Eukaryotic translation initiation factor 2 subunit 2 (EIF2S2), Felis catus

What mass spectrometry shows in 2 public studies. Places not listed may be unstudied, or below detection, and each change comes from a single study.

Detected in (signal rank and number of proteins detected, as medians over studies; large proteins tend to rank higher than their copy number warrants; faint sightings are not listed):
  renal cortex  no. 830 of 2600 (1 study)
  renal medulla  no. 1600 of 2400 (1 study)
  oocytes  no. 2200 of 3200 (1 study)